## Tmem40 Transmembrane protein 40, Mus musculus

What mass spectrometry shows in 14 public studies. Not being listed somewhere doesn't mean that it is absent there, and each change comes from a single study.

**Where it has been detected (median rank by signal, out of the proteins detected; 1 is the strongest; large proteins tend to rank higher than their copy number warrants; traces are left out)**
lens	rank 1600 of 3100 (2 studies, 1200 to 1900)
blood myeloid cells	rank 2700 of 6000 (1 study)
BV-2 cells	rank 3700 of 8100 (1 study)
bone marrow neutrophils	rank 2800 of 4200 (1 study)
bone marrow	rank 4700 of 7600 (2 studies, 3300 to 6100)
spleen	rank 4400 of 6600 (1 study)

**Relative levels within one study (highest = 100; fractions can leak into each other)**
fractions of 4T1 cells: 2800 g pellet 100, blebbisomes 71, large extracellular vesicles 44, motile vesicles 44, down to small extracellular vesicles 2

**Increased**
day 4 neutrophils vs day 0 progenitors, control cells, in neutrophils differentiated from mouse Hoxb8 cells for 4 days vs mouse Hoxb8 cell-derived progenitors, before differentiation: 1.9x (n=3)
Kdm5b knockout pool vs wild type, in immortalized adult-derived mouse microglial (IMG) cells: 2.7x (n=3)
imiquimod with vehicle gel vs vehicle gel only, in back skin of adult mice: 2.5x (n=6)

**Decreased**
postnatal day 30 vs postnatal day 1, wild type, in whole lenses of postnatal day 30 C57BL/6J mice vs whole lenses of postnatal day 1 C57BL/6J mice: 1.3x (n=3)
Slc6a6 (TauT) knockout vs wild type, in Lin-negative leukemia stem cells sorted from spleens of leukemic mice: 2x (n=5)
spared nerve injury vs sham surgery, 14 days after, in sciatic nerve of 4-week-old male mice: 1.9x (n=6)

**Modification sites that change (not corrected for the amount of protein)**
S131 phosphorylation (Q4FJU9): EPO vs untreated, wild-type JAK2, in mouse Ba/F3 pro-B cells expressing JAK2: 5.8x higher (n=4)